Proteome of circulating CD4+ T cells from ApoE-deficient mice on a Western-type diet (rows 1–444 of 888)

CD4+ T cells were isolated by negative magnetic selection from the blood of female apolipoprotein E-deficient mice fed a Western-type diet for six weeks to induce atherosclerosis. The animals are the controls on normal drinking water in a study of homoarginine supplementation.

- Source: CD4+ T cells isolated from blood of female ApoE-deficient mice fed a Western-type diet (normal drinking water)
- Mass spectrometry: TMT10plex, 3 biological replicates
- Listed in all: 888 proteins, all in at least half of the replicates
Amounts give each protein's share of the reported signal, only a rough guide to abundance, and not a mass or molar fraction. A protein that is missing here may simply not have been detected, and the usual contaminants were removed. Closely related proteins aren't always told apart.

| Symbol | Protein name | Amount (%) |
| --- | --- | --- |
| Myh9 | Myosin-9 | 2.7 |
| Actg1 | Actin, cytoplasmic 2 | 2.6 |
| H2bc7/Hist1h2bp/H2bc3/… | Histone H2B type 1-F/J/L | 2 |
| Flna | Filamin-A | 1.9 |
| Tln1 | Talin-1 | 1.6 |
| H1-3 | Histone H1.3 | 1.6 |
| Lcp1 | Plastin-2 | 1.4 |
| Hspa8 | Heat shock cognate 71 kDa protein | 1.2 |
| H4c1 | Histone H4 | 1.2 |
| Vim | Vimentin | 1.1 |
| Ncl | Nucleolin | 1.1 |
| Msn | Moesin | 1.1 |
| Coro1a | Coronin-1A | 0.97 |
| Lmnb1 | Lamin-B1 | 0.92 |
| Gapdh | Glyceraldehyde-3-phosphate dehydrogenase | 0.88 |
| Eno1 | Alpha-enolase | 0.88 |
| Cfl1 | Cofilin-1 | 0.87 |
| Pkm | Pyruvate kinase PKM | 0.81 |
| Atp5f1b | ATP synthase F(1) complex catalytic subunit beta, mitochondrial | 0.79 |
| H1-5 | Histone H1.5 | 0.72 |
| Ppia | Peptidyl-prolyl cis-trans isomerase A | 0.67 |
| Eef1a1 | Elongation factor 1-alpha 1 | 0.63 |
| Actn4 | Alpha-actinin-4 | 0.62 |
| Pfn1 | Profilin-1 | 0.62 |
| Hist2h2aa1/H2ac20/H2aj/… | Histone H2A type 2-A | 0.61 |
| Aldoa | Fructose-bisphosphate aldolase A | 0.6 |
| Atp5f1a | ATP synthase F(1) complex subunit alpha, mitochondrial | 0.6 |
| Slc25a5 | ADP/ATP translocase 2 | 0.58 |
| Macroh2a1 | Core histone macro-H2A.1 | 0.57 |
| Tuba1b/Tuba1a/Tuba1c/… | Tubulin alpha-1B chain | 0.56 |
| Ldha | L-lactate dehydrogenase A chain | 0.56 |
| Mdh2 | Malate dehydrogenase, mitochondrial | 0.55 |
| Hsp90aa1 | Heat shock protein HSP 90-alpha | 0.53 |
| Anxa6 | Annexin A6 | 0.53 |
| Psme1 | Proteasome activator complex subunit 1 | 0.51 |
| Mdh1 | Malate dehydrogenase, cytoplasmic | 0.51 |
| Rps27a/Uba52/Ubb/… | Ubiquitin-ribosomal protein eS31 fusion protein | 0.5 |
| Hnrnpa2b1 | Heterogeneous nuclear ribonucleoproteins A2/B1 | 0.5 |
| Hspd1 | 60 kDa heat shock protein, mitochondrial | 0.49 |
| Prdx1 | Peroxiredoxin-1 | 0.48 |
| Tubb5 | Tubulin beta-5 chain | 0.47 |
| H3c2/H3c1 | Histone H3.2 | 0.47 |
| Hsp90ab1 | Heat shock protein HSP 90-beta | 0.45 |
| Vcp | Transitional endoplasmic reticulum ATPase | 0.44 |
| Samhd1 | Deoxynucleoside triphosphate triphosphohydrolase SAMHD1 | 0.44 |
| Pdia3 | Protein disulfide-isomerase A3 | 0.44 |
| Gimap4 | GTPase IMAP family member 4 | 0.41 |
| Arhgdib | Rho GDP-dissociation inhibitor 2 | 0.41 |
| Cotl1 | Coactosin-like protein | 0.41 |
| Ddx5 | Probable ATP-dependent RNA helicase DDX5 | 0.4 |
| Vcl | Vinculin | 0.4 |
| Tpm3-rs7 | Tropomyosin 3, related sequence 7 | 0.39 |
| Eef2 | Elongation factor 2 | 0.39 |
| Pgk1 | Phosphoglycerate kinase 1 | 0.38 |
| Hnrnpu | Heterogeneous nuclear ribonucleoprotein U | 0.37 |
| Ywhaz | 14-3-3 protein zeta/delta | 0.36 |
| Hp1bp3 | Heterochromatin protein 1-binding protein 3 | 0.35 |
| Rpl7 | Large ribosomal subunit protein uL30 | 0.35 |
| Hnrnpa0 | Heterogeneous nuclear ribonucleoprotein A0 | 0.35 |
| H1-4 | Histone H1.4 | 0.34 |
| Hnrnpk | Heterogeneous nuclear ribonucleoprotein K | 0.33 |
| Spta1 | Spectrin alpha chain, erythrocytic 1 | 0.32 |
| Ptprc | Receptor-type tyrosine-protein phosphatase C | 0.32 |
| Hnrnpd | Heterogeneous nuclear ribonucleoprotein D0 | 0.32 |
| Calm3/Calm2/Calm1 | Calmodulin-3 | 0.31 |
| Cap1 | Adenylyl cyclase-associated protein 1 | 0.31 |
| Nme2 | Nucleoside diphosphate kinase B | 0.31 |
| Calr | Calreticulin | 0.31 |
| Actn1 | Alpha-actinin-1 | 0.3 |
| H1-1 | Histone H1.1 | 0.3 |
| Ywhae | 14-3-3 protein epsilon | 0.3 |
| H2-D1/H2-L | H-2 class I histocompatibility antigen, D-B alpha chain | 0.3 |
| Anp32a | Acidic leucine-rich nuclear phosphoprotein 32 family member A | 0.3 |
| Prdx6 | Peroxiredoxin-6 | 0.3 |
| Stip1 | Stress-induced-phosphoprotein 1 | 0.3 |
| Hnrnpm | Heterogeneous nuclear ribonucleoprotein M | 0.29 |
| Tkt | Transketolase | 0.29 |
| Cdc42 | Cell division control protein 42 homolog | 0.29 |
| Gstp1/Gstp2 | Glutathione S-transferase P 1 | 0.29 |
| Stat1 | Signal transducer and activator of transcription 1 | 0.29 |
| Hnrnpf | Heterogeneous nuclear ribonucleoprotein F | 0.29 |
| Tpm4 | Tropomyosin alpha-4 chain | 0.29 |
| Rps25 | Small ribosomal subunit protein eS25 | 0.28 |
| Aco2 | Aconitate hydratase, mitochondrial | 0.28 |
| H1-2 | Histone H1.2 | 0.28 |
| Tmsb10/Tmsb4x | Thymosin beta-10 | 0.27 |
| Rps19 | Small ribosomal subunit protein eS19 | 0.27 |
| Prdx2 | Peroxiredoxin-2 | 0.27 |
| Eif4a1 | Eukaryotic initiation factor 4A-I | 0.27 |
| Hnrnpc | Heterogeneous nuclear ribonucleoproteins C1/C2 | 0.27 |
| Pcbp1 | Poly(rC)-binding protein 1 | 0.26 |
| Npm1 | Nucleophosmin | 0.26 |
| P4hb | Protein disulfide-isomerase | 0.24 |
| Lbr | Delta(14)-sterol reductase LBR | 0.24 |
| Rps12 | Small ribosomal subunit protein eS12 | 0.24 |
| Hmgb1 | High mobility group protein B1 | 0.24 |
| Hnrnpa3 | Heterogeneous nuclear ribonucleoprotein A3 | 0.24 |
| Sptan1 | Spectrin alpha chain, non-erythrocytic 1 | 0.24 |
| Rpl7a | Large ribosomal subunit protein eL8 | 0.24 |
| Hnrnpl | Heterogeneous nuclear ribonucleoprotein L | 0.24 |
| Uba1 | Ubiquitin-like modifier-activating enzyme 1 | 0.23 |
| Hadha | Trifunctional enzyme subunit alpha, mitochondrial | 0.23 |
| Rplp0 | Large ribosomal subunit protein uL10 | 0.23 |
| Hspe1 | 10 kDa heat shock protein, mitochondrial | 0.23 |
| Taldo1 | Transaldolase | 0.23 |
| Prdx5 | Peroxiredoxin-5, mitochondrial | 0.22 |
| Psme2 | Proteasome activator complex subunit 2 | 0.22 |
| Eef1d | Elongation factor 1-delta | 0.22 |
| H2az2/H2az1 | Histone H2A.V | 0.22 |
| Myl6 | Myosin light polypeptide 6 | 0.22 |
| Anxa5 | Annexin A5 | 0.22 |
| Vdac1 | Non-selective voltage-gated ion channel VDAC1 | 0.21 |
| Myl12b | Myosin regulatory light chain 12B | 0.21 |
| Rpl24 | Large ribosomal subunit protein eL24 | 0.21 |
| Rap1b/Rap1a | Ras-related protein Rap-1b | 0.21 |
| Capzb | F-actin-capping protein subunit beta | 0.2 |
| Fermt3 | Fermitin family homolog 3 | 0.2 |
| Cs | Citrate synthase, mitochondrial | 0.2 |
| Lgals1 | Galectin-1 | 0.2 |
| Rpl6 | Large ribosomal subunit protein eL6 | 0.2 |
| Sptb | Spectrin beta chain, erythrocytic | 0.19 |
| Hsp90b1 | Endoplasmin | 0.19 |
| Ran/Rasl2-9 | GTP-binding nuclear protein Ran | 0.19 |
| Eif5a/Eif5a2 | Eukaryotic translation initiation factor 5A-1 | 0.19 |
| Nop56 | Nucleolar protein 56 | 0.19 |
| Actr3 | Actin-related protein 3 | 0.19 |
| Ifi47 | GTP-binding protein | 0.19 |
| Rps3 | Small ribosomal subunit protein uS3 | 0.19 |
| Sh3bgrl3 | SH3 domain-binding glutamic acid-rich-like protein 3 | 0.19 |
| Lta4h | Leukotriene A-4 hydrolase | 0.18 |
| Rac2 | Ras-related C3 botulinum toxin substrate 2 | 0.18 |
| Dhx9 | ATP-dependent RNA helicase A | 0.18 |
| Wdr1 | WD repeat-containing protein 1 | 0.18 |
| Rpl10a | Large ribosomal subunit protein uL1 | 0.18 |
| Clic1 | Chloride intracellular channel protein 1 | 0.17 |
| Canx | Calnexin | 0.17 |
| Ube2n | Ubiquitin-conjugating enzyme E2 N | 0.17 |
| Acaa2 | 3-ketoacyl-CoA thiolase, mitochondrial | 0.17 |
| Pabpc1 | Polyadenylate-binding protein 1 | 0.17 |
| Csk | Tyrosine-protein kinase CSK | 0.17 |
| Acta1/Actc1/Actg2/… | Actin, alpha skeletal muscle | 0.17 |
| Atp5po | ATP synthase peripheral stalk subunit OSCP, mitochondrial | 0.17 |
| Rpl4 | Large ribosomal subunit protein uL4 | 0.17 |
| Tubb4b/Tubb4a | Tubulin beta-4B chain | 0.16 |
| Akr1b1 | Aldo-keto reductase family 1 member B1 | 0.16 |
| Tpi1 | Triosephosphate isomerase | 0.16 |
| Park7 | Parkinson disease protein 7 homolog | 0.16 |
| Prdx3 | Thioredoxin-dependent peroxide reductase, mitochondrial | 0.16 |
| Ddx21 | Nucleolar RNA helicase 2 | 0.16 |
| Set | Protein SET | 0.16 |
| Sri | Sorcin | 0.16 |
| Sh3kbp1 | SH3 domain-containing kinase-binding protein 1 | 0.16 |
| Sub1 | Activated RNA polymerase II transcriptional coactivator p15 | 0.16 |
| Tubb1 | Tubulin beta-1 chain | 0.16 |
| Sfpq | Splicing factor, proline- and glutamine-rich | 0.15 |
| Numa1 | Nuclear mitotic apparatus protein 1 | 0.15 |
| Srsf1 | Serine/arginine-rich splicing factor 1 | 0.15 |
| Cct4 | T-complex protein 1 subunit delta | 0.15 |
| Rhoa/Rhoc | Transforming protein RhoA | 0.15 |
| Rrbp1 | Ribosome-binding protein 1 | 0.15 |
| Dek | Protein DEK | 0.15 |
| Cct2 | T-complex protein 1 subunit beta | 0.15 |
| Hmgn2 | Non-histone chromosomal protein HMG-17 | 0.15 |
| Arpc5 | Actin-related protein 2/3 complex subunit 5 | 0.15 |
| Atic | Bifunctional purine biosynthesis protein ATIC | 0.14 |
| Rps11 | Small ribosomal subunit protein uS17 | 0.14 |
| Rps2 | Small ribosomal subunit protein uS5 | 0.14 |
| Slc25a3 | Solute carrier family 25 member 3 | 0.14 |
| Arpc2 | Actin-related protein 2/3 complex subunit 2 | 0.14 |
| Il16 | Pro-interleukin-16 | 0.14 |
| Hspa5 | Endoplasmic reticulum chaperone BiP | 0.14 |
| Hdgf | Hepatoma-derived growth factor | 0.14 |
| Ube2i | SUMO-conjugating enzyme UBC9 | 0.14 |
| Trim28 | Transcription intermediary factor 1-beta | 0.14 |
| Arpc4 | Actin-related protein 2/3 complex subunit 4 | 0.14 |
| Ahcy | Adenosylhomocysteinase | 0.14 |
| Sun2 | SUN domain-containing protein 2 | 0.13 |
| Lsp1 | Lymphocyte-specific protein 1 | 0.13 |
| Khsrp | Far upstream element-binding protein 2 | 0.13 |
| Rpl23 | Large ribosomal subunit protein uL14 | 0.13 |
| Capza1 | F-actin-capping protein subunit alpha-1 | 0.13 |
| Actr2 | Actin-related protein 2 | 0.13 |
| Cbx3 | Chromobox protein homolog 3 | 0.13 |
| Phb2 | Prohibitin-2 | 0.13 |
| Iqgap1 | Ras GTPase-activating-like protein IQGAP1 | 0.13 |
| Acat1 | Acetyl-CoA acetyltransferase, mitochondrial | 0.13 |
| Hspa9 | Stress-70 protein, mitochondrial | 0.13 |
| Rpl12 | Large ribosomal subunit protein uL11 | 0.12 |
| Hmga1 | High mobility group protein HMG-I/HMG-Y | 0.12 |
| Slc25a12 | Electrogenic aspartate/glutamate antiporter SLC25A12, mitochondrial | 0.12 |
| Ddx39b/Ddx39a | Spliceosome RNA helicase Ddx39b | 0.12 |
| Gpi | Glucose-6-phosphate isomerase | 0.12 |
| Tagln2 | Transgelin-2 | 0.12 |
| Tcof1 | Treacle protein | 0.12 |
| Rps13 | Small ribosomal subunit protein uS15 | 0.12 |
| Rpl23a | Large ribosomal subunit protein uL23 | 0.12 |
| Ass1 | Argininosuccinate synthase | 0.12 |
| Cct6a | T-complex protein 1 subunit zeta | 0.12 |
| Hnrnpab | Heterogeneous nuclear ribonucleoprotein A/B | 0.12 |
| Arpc1b | Actin-related protein 2/3 complex subunit 1B | 0.12 |
| Ywhah | 14-3-3 protein eta | 0.12 |
| Hmgb2 | High mobility group protein B2 | 0.12 |
| Eef1b | Elongation factor 1-beta | 0.12 |
| Lasp1 | LIM and SH3 domain protein 1 | 0.11 |
| Psma5 | Proteasome subunit alpha type-5 | 0.11 |
| St13 | Hsc70-interacting protein | 0.11 |
| Mapre1 | Microtubule-associated protein RP/EB family member 1 | 0.11 |
| Pf4 | Platelet factor 4 | 0.11 |
| Hcls1 | Hematopoietic lineage cell-specific protein | 0.11 |
| Rpl3 | Large ribosomal subunit protein uL3 | 0.11 |
| Rab11b/Rab11a | Ras-related protein Rab-11B | 0.11 |
| Sptbn1 | Spectrin beta chain, non-erythrocytic 1 | 0.11 |
| Tcp1 | T-complex protein 1 subunit alpha | 0.11 |
| Tuba4a | Tubulin alpha-4A chain | 0.11 |
| Etfb | Electron transfer flavoprotein subunit beta | 0.11 |
| Pyhin1/Ifi214 | Pyrin and HIN domain-containing protein 1 | 0.11 |
| Txn | Thioredoxin | 0.11 |
| Nono | Non-POU domain-containing octamer-binding protein | 0.1 |
| Hnrnpa1 | Heterogeneous nuclear ribonucleoprotein A1 | 0.1 |
| Rps9 | Small ribosomal subunit protein uS4 | 0.1 |
| Anxa11 | Annexin A11 | 0.1 |
| Arhgap45 | Rho GTPase-activating protein 45 | 0.1 |
| Stk24 | Serine/threonine-protein kinase 24 | 0.1 |
| Rps18 | Small ribosomal subunit protein uS13 | 0.1 |
| Atp1a1 | Sodium/potassium-transporting ATPase subunit alpha-1 | 0.1 |
| Dlst | Dihydrolipoyllysine-residue succinyltransferase component of 2-oxoglutarate dehydrogenase complex, mitochondrial | 0.1 |
| Ptbp1 | Polypyrimidine tract-binding protein 1 | 0.1 |
| Slc4a1 | Band 3 anion transport protein | 0.1 |
| Rpl27 | Large ribosomal subunit protein eL27 | 0.098 |
| Rpl31 | Large ribosomal subunit protein eL31 | 0.097 |
| Cnn2 | Calponin-2 | 0.097 |
| Cox4i1 | Cytochrome c oxidase subunit 4 isoform 1, mitochondrial | 0.096 |
| Tpt1 | Translationally-controlled tumor protein | 0.096 |
| Psmd13 | 26S proteasome non-ATPase regulatory subunit 13 | 0.096 |
| Gsn | Gelsolin | 0.096 |
| Cct7 | T-complex protein 1 subunit eta | 0.095 |
| Cct8 | T-complex protein 1 subunit theta | 0.095 |
| Kpnb1 | Importin subunit beta-1 | 0.095 |
| Dpysl2 | Dihydropyrimidinase-related protein 2 | 0.094 |
| Psma1 | Proteasome subunit alpha type-1 | 0.094 |
| Vasp | Vasodilator-stimulated phosphoprotein | 0.094 |
| Cox5a | Cytochrome c oxidase subunit 5A, mitochondrial | 0.094 |
| Rpl13a | Large ribosomal subunit protein uL13 | 0.093 |
| Pycard | Apoptosis-associated speck-like protein containing a CARD | 0.092 |
| Cox6b1 | Cytochrome c oxidase subunit 6B1 | 0.092 |
| Uqcrc1 | Cytochrome b-c1 complex subunit 1, mitochondrial | 0.092 |
| Hadhb | Trifunctional enzyme subunit beta, mitochondrial | 0.091 |
| Rps6 | Small ribosomal subunit protein eS6 | 0.091 |
| U2af2 | Splicing factor U2AF 65 kDa subunit | 0.09 |
| Pdcd4 | Programmed cell death protein 4 | 0.09 |
| Snu13 | NHP2-like protein 1 | 0.09 |
| Prdx4 | Peroxiredoxin-4 | 0.089 |
| Sf3a1 | Splicing factor 3A subunit 1 | 0.089 |
| Atp5pf | ATP synthase peripheral stalk subunit F6, mitochondrial | 0.088 |
| Cox6c | Cytochrome c oxidase subunit 6C | 0.088 |
| Cndp2 | Cytosolic non-specific dipeptidase | 0.088 |
| Rpl11 | Large ribosomal subunit protein uL5 | 0.088 |
| S100a13 | Protein S100-A13 | 0.087 |
| Stk4 | Serine/threonine-protein kinase 4 | 0.087 |
| Rab1b | Ras-related protein Rab-1B | 0.086 |
| Rps7 | Small ribosomal subunit protein eS7 | 0.086 |
| Sh3bp1 | SH3 domain-binding protein 1 | 0.086 |
| Rps5 | Small ribosomal subunit protein uS7 | 0.085 |
| Mtpn | Myotrophin | 0.085 |
| Rpl15 | Large ribosomal subunit protein eL15 | 0.085 |
| Rplp2 | Large ribosomal subunit protein P2 | 0.084 |
| Ptpn6 | Tyrosine-protein phosphatase non-receptor type 6 | 0.084 |
| Sod1 | Superoxide dismutase [Cu-Zn] | 0.084 |
| Mapk1 | Mitogen-activated protein kinase 1 | 0.084 |
| Bin2 | Bridging integrator 2 | 0.083 |
| Vwf | von Willebrand factor | 0.083 |
| Rpsa | Small ribosomal subunit protein uS2 | 0.083 |
| Psmc2 | 26S proteasome regulatory subunit 7 | 0.082 |
| Ppbp | Chemokine (C-X-C motif) ligand 7, isoform CRA_b | 0.082 |
| Nsfl1c | NSFL1 cofactor p47 | 0.082 |
| Aldh2 | Aldehyde dehydrogenase, mitochondrial | 0.082 |
| Phgdh | D-3-phosphoglycerate dehydrogenase | 0.081 |
| Septin9 | Septin-9 | 0.081 |
| Psmb8 | Proteasome subunit beta type-8 | 0.081 |
| Vars1 | Valine--tRNA ligase | 0.081 |
| Idh2 | Isocitrate dehydrogenase [NADP], mitochondrial | 0.081 |
| Gdi2 | Rab GDP dissociation inhibitor beta | 0.081 |
| Rps3a | Small ribosomal subunit protein eS1 | 0.081 |
| Anp32b | Acidic leucine-rich nuclear phosphoprotein 32 family member B | 0.08 |
| Sp100 | Nuclear autoantigen Sp-100 | 0.08 |
| Itga2b | Integrin alpha-IIb | 0.08 |
| Rbmxl1 | RNA binding motif protein, X-linked-like-1 | 0.079 |
| Rps20 | Small ribosomal subunit protein uS10 | 0.079 |
| Api5 | Apoptosis inhibitor 5 | 0.079 |
| Rcc2 | Protein RCC2 | 0.079 |
| Prkcsh | Glucosidase 2 subunit beta | 0.078 |
| Sp110 | Sp110 nuclear body protein | 0.077 |
| Itgb3 | Integrin beta-3 | 0.076 |
| Rpl9 | Large ribosomal subunit protein uL6 | 0.076 |
| Cct5 | T-complex protein 1 subunit epsilon | 0.075 |
| Gnai2 | Guanine nucleotide-binding protein G(i) subunit alpha-2 | 0.075 |
| Alyref | THO complex subunit 4 | 0.074 |
| Sod2 | Superoxide dismutase [Mn], mitochondrial | 0.074 |
| Rps27l | Small ribosomal subunit protein eS27-like | 0.074 |
| H2bu2/H2bc26 | H2B.U histone 2 | 0.074 |
| Dhx15 | ATP-dependent RNA helicase DHX15 | 0.074 |
| Cnp | 2',3'-cyclic-nucleotide 3'-phosphodiesterase | 0.073 |
| Rpl22 | Large ribosomal subunit protein eL22 | 0.073 |
| Mecp2 | Methyl-CpG-binding protein 2 | 0.073 |
| Itgb2 | Integrin beta-2 | 0.071 |
| Hnrnpul2 | Heterogeneous nuclear ribonucleoprotein U-like protein 2 | 0.07 |
| Pdcd6ip | Programmed cell death 6-interacting protein | 0.07 |
| Plek | Pleckstrin | 0.07 |
| Rps17 | Small ribosomal subunit protein eS17 | 0.07 |
| Rpl10/Rpl10l | Large ribosomal subunit protein uL16 | 0.07 |
| Ppp1ca | Serine/threonine-protein phosphatase PP1-alpha catalytic subunit | 0.07 |
| Rgs10 | Regulator of G-protein signaling 10 | 0.07 |
| Snrpa | U1 small nuclear ribonucleoprotein A | 0.069 |
| Rack1 | Small ribosomal subunit protein RACK1 | 0.069 |
| Fubp1 | Far upstream element-binding protein 1 | 0.068 |
| Cpne1 | Copine-1 | 0.068 |
| Psma7/Psma8 | Proteasome subunit alpha type-7 | 0.068 |
| Rpl5 | Large ribosomal subunit protein uL18 | 0.068 |
| Arhgdia | Rho GDP-dissociation inhibitor 1 | 0.067 |
| Lmnb2 | Lamin-B2 | 0.067 |
| Prkar1a | cAMP-dependent protein kinase type I-alpha regulatory subunit | 0.067 |
| Ptma | Prothymosin alpha | 0.066 |
| Rpl21 | Large ribosomal subunit protein eL21 | 0.066 |
| Ifi35 | Interferon-induced 35 kDa protein homolog | 0.066 |
| Uqcrc2 | Cytochrome b-c1 complex subunit 2, mitochondrial | 0.066 |
| Rangap1 | Ran GTPase-activating protein 1 | 0.064 |
| Atox1 | Copper transport protein ATOX1 | 0.064 |
| Esd | S-formylglutathione hydrolase | 0.063 |
| Top2b | DNA topoisomerase 2-beta | 0.063 |
| H2ax | Histone H2AX | 0.063 |
| Pdlim1 | PDZ and LIM domain protein 1 | 0.063 |
| Tufm | Elongation factor Tu, mitochondrial | 0.062 |
| Hnrnph1 | Heterogeneous nuclear ribonucleoprotein H | 0.062 |
| Crip1 | Cysteine-rich protein 1 | 0.062 |
| Skp1 | S-phase kinase-associated protein 1 | 0.062 |
| Pgam1 | Phosphoglycerate mutase 1 | 0.062 |
| Mtco2 | Cytochrome c oxidase subunit 2 | 0.062 |
| Nod2 | Nucleotide-binding oligomerization domain-containing protein 2 | 0.062 |
| Nt5c | 5'(3')-deoxyribonucleotidase, cytosolic type | 0.062 |
| Rpl27a | Large ribosomal subunit protein uL15 | 0.061 |
| Smarcc2 | SWI/SNF complex subunit SMARCC2 | 0.061 |
| Pebp1 | Phosphatidylethanolamine-binding protein 1 | 0.061 |
| Ahsa1 | Activator of 90 kDa heat shock protein ATPase homolog 1 | 0.061 |
| Cse1l | Exportin-2 | 0.061 |
| Cox7a2 | Cytochrome c oxidase subunit 7A2, mitochondrial | 0.061 |
| Limd2 | LIM domain-containing protein 2 | 0.061 |
| Blmh | Bleomycin hydrolase | 0.061 |
| Esyt1 | Extended synaptotagmin-1 | 0.06 |
| Rpl36 | Large ribosomal subunit protein eL36 | 0.06 |
| Hnrnpr | Heterogeneous nuclear ribonucleoprotein R | 0.06 |
| Baz1b | Tyrosine-protein kinase BAZ1B | 0.06 |
| Psmd2 | 26S proteasome non-ATPase regulatory subunit 2 | 0.06 |
| Dars1 | Aspartate--tRNA ligase, cytoplasmic | 0.059 |
| Rbm39 | RNA-binding protein 39 | 0.058 |
| Gmfg | Glia maturation factor gamma | 0.058 |
| Cox5b | Cytochrome c oxidase subunit 5B, mitochondrial | 0.058 |
| Rab7a | Ras-related protein Rab-7a | 0.058 |
| Arhgef1 | Rho guanine nucleotide exchange factor 1 | 0.057 |
| Psma3 | Proteasome subunit alpha type-3 | 0.057 |
| Srsf4 | Serine/arginine-rich splicing factor 4 | 0.057 |
| Ezr | Ezrin | 0.057 |
| Tapbp | Tapasin | 0.057 |
| Psmb1 | Proteasome subunit beta type-1 | 0.057 |
| Uqcrb | Cytochrome b-c1 complex subunit 7 | 0.056 |
| Psmd11 | 26S proteasome non-ATPase regulatory subunit 11 | 0.056 |
| Me2 | NAD-dependent malic enzyme, mitochondrial | 0.056 |
| Ca2 | Carbonic anhydrase 2 | 0.056 |
| Idh3a | Isocitrate dehydrogenase [NAD] subunit alpha, mitochondrial | 0.056 |
| Rps24 | Small ribosomal subunit protein eS24 | 0.056 |
| Rasgrp2 | RAS guanyl-releasing protein 2 | 0.056 |
| Tpr | Nucleoprotein TPR | 0.056 |
| Csrp1 | Cysteine and glycine-rich protein 1 | 0.055 |
| Hcfc1 | Host cell factor 1 | 0.055 |
| Arrb2 | Beta-arrestin-2 | 0.055 |
| Ddx17 | Probable ATP-dependent RNA helicase DDX17 | 0.054 |
| FAM120A | Constitutive coactivator of PPAR-gamma-like protein 1 | 0.054 |
| Pak2 | Serine/threonine-protein kinase PAK 2 | 0.054 |
| Lck | Proto-oncogene tyrosine-protein kinase LCK | 0.054 |
| Banf1 | Barrier-to-autointegration factor | 0.054 |
| Cbr1 | Carbonyl reductase [NADPH] 1 | 0.054 |
| Uqcrq | Cytochrome b-c1 complex subunit 8 | 0.053 |
| Rps21 | Small ribosomal subunit protein eS21 | 0.053 |
| Rad23b | UV excision repair protein RAD23 homolog B | 0.053 |
| Psip1 | PC4 and SFRS1-interacting protein | 0.053 |
| Ech1 | Delta(3,5)-Delta(2,4)-dienoyl-CoA isomerase, mitochondrial | 0.053 |
| Rps4x | Small ribosomal subunit protein eS4 | 0.053 |
| Eci1 | Enoyl-CoA delta isomerase 1, mitochondrial | 0.053 |
| Sdhb | Succinate dehydrogenase [ubiquinone] iron-sulfur subunit, mitochondrial | 0.053 |
| Grap2 | GRB2-related adaptor protein 2 | 0.053 |
| Rbm8a | RNA-binding protein 8A | 0.053 |
| Eif3l | Eukaryotic translation initiation factor 3 subunit L | 0.053 |
| Gp1ba | Platelet glycoprotein Ib alpha chain | 0.053 |
| Thumpd1 | THUMP domain-containing protein 1 | 0.052 |
| Psma6 | Proteasome subunit alpha type-6 | 0.052 |
| Sucla2 | Succinate--CoA ligase [ADP-forming] subunit beta, mitochondrial | 0.051 |
| Aldh9a1 | 4-trimethylaminobutyraldehyde dehydrogenase | 0.051 |
| Dock2 | Dedicator of cytokinesis protein 2 | 0.051 |
| Tpm3 | Tropomyosin alpha-3 chain | 0.051 |
| Sumo2 | Small ubiquitin-related modifier 2 | 0.051 |
| Rps16 | Small ribosomal subunit protein uS9 | 0.051 |
| Bzw1 | eIF5-mimic protein 2 | 0.051 |
| Snx12 | Sorting nexin-12 | 0.051 |
| Dynll2 | Dynein light chain 2, cytoplasmic | 0.051 |
| Atp5pd | ATP synthase peripheral stalk subunit d, mitochondrial | 0.05 |
| Impa1 | Inositol monophosphatase 1 | 0.05 |
| Hk1 | Hexokinase-1 | 0.05 |
| Glud1 | Glutamate dehydrogenase 1, mitochondrial | 0.05 |
| Hint1 | Adenosine 5'-monophosphoramidase HINT1 | 0.05 |
| Srsf2 | Serine/arginine-rich splicing factor 2 | 0.05 |
| Myo1g | Unconventional myosin-Ig | 0.05 |
| Atp1b3 | Sodium/potassium-transporting ATPase subunit beta-3 | 0.049 |
| Gp1bb | Platelet glycoprotein Ib beta chain | 0.049 |
| Hsph1 | Heat shock protein 105 kDa | 0.049 |
| Coro7 | Coronin-7 | 0.049 |
| Eef1g | Elongation factor 1-gamma | 0.049 |
| Sec11a | Signal peptidase complex catalytic subunit SEC11A | 0.049 |
| Rps14 | Small ribosomal subunit protein uS11 | 0.049 |
| Got2 | Aspartate aminotransferase, mitochondrial | 0.049 |
| Tfam | Transcription factor A, mitochondrial | 0.048 |
| Ssr1 | Translocon-associated protein subunit alpha | 0.048 |
| Letm1 | Mitochondrial proton/calcium exchanger protein | 0.047 |
| Eif4a3 | Eukaryotic initiation factor 4A-III | 0.047 |
| Rhog | Rho-related GTP-binding protein RhoG | 0.046 |
| Eif3c | Eukaryotic translation initiation factor 3 subunit C | 0.046 |
| Rps23 | Small ribosomal subunit protein uS12 | 0.046 |
| Hspa4 | Heat shock 70 kDa protein 4 | 0.046 |
| Parvb | Beta-parvin | 0.046 |
| Sdha | Succinate dehydrogenase [ubiquinone] flavoprotein subunit, mitochondrial | 0.046 |
| Dnajc9 | DnaJ homolog subfamily C member 9 | 0.046 |
| Khdrbs1 | KH domain-containing, RNA-binding, signal transduction-associated protein 1 | 0.046 |
| Dbi | Acyl-CoA-binding protein | 0.046 |
| Ssb | Lupus La protein homolog | 0.045 |
| Magohb/Magoh | Protein mago nashi homolog 2 | 0.045 |
| Dbnl | Drebrin-like protein | 0.045 |
| Glrx3 | Glutaredoxin-3 | 0.044 |
| Cyrib | CYFIP-related Rac1 interactor B | 0.044 |
| Scp2 | Sterol carrier protein 2 | 0.044 |
| Nutf2 | Nuclear transport factor 2 | 0.044 |
| Pgm2 | Phosphopentomutase | 0.044 |
| Sars1 | Serine--tRNA ligase, cytoplasmic | 0.044 |
| Septin1 | Septin-1 | 0.043 |
| Txndc17 | Thioredoxin domain-containing protein 17 | 0.043 |
| Nudt21 | Cleavage and polyadenylation specificity factor subunit 5 | 0.043 |
| Hyou1 | Hypoxia up-regulated protein 1 | 0.043 |

Cytoskeletal proteins such as myosin-9, actin, filamin-A, talin-1, L-plastin and coronin-1A rank at the top. Talin-1 and filamin-A rank unusually high for T cells. This may partly reflect carry-over of platelets, which are rich in both, during isolation from blood.